Title: CACNA1C Voltage-dependent L-type calcium channel subunit alpha-1C in Homo sapiens [Q13936]

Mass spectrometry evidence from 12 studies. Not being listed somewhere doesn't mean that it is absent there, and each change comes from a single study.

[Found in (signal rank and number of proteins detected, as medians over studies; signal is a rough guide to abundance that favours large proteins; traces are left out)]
NT2-D1 cells | no. 690 of 4800 (1 study)
right atrial appendage | no. 800 of 3900 (1 study)
prefrontal cortex | no. 3800 of 8500 (1 study)
left ventricle | no. 3800 of 6700 (2 studies, 3300 to 4200)
dermal fibroblasts | no. 3900 of 5900 (1 study)

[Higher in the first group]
MG132 (from 2 h after infection) vs no MG132, in vaccinia virus infection at 12 h, in human HFFF-TERT fibroblasts: 1.7× (n=3)
day 60 vs day 5 of maturation, wild type, in human iPSC-derived cardiomyocytes: 63× (n=3)
day 60 vs day 5 of maturation, cTnC D65A mutant, in human iPSC-derived cardiomyocytes: 88× (n=3)

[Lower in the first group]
hESC-macrophage engraftment vs no macrophages, day 3, in engineered cardiac microtissues from human embryonic stem cell-derived cardiomyocytes and fibroblasts: 1.7× (n=7)
cerebral amyloid angiopathy vs non-demented controls (Braak 0-3), in frontal cortex tissue homogenates from human donors: 1.9× (n=5)
iPSC 201B7 vs parental dermal fibroblasts, in human induced pluripotent stem cells 201B7 vs human dermal fibroblasts HDF1388 in culture: quantified only in Fibroblasts (n=3)

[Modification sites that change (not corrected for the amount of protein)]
S2019 phosphorylation (Q13936): 10% serum (10 min) vs untreated, in human cardiac myocytes (HCM) in culture: 3× lower (n=4)